## daed Daedalus, isoform A in Drosophila melanogaster

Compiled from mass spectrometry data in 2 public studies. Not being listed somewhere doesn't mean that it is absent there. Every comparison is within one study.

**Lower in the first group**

- indirect flight muscles of adult Drosophila melanogaster | salm knockdown vs wild type | 2.1× (n=2)

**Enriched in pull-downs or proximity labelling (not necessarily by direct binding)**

- immunoprecipitates from DTME-crosslinked ovaries of Drosophila melanogaster | Zuc IP vs OreR control IP | 15× (n=3)

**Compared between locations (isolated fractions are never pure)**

- Drosophila melanogaster | jump muscle vs flight muscle | 1.3× higher (n=2)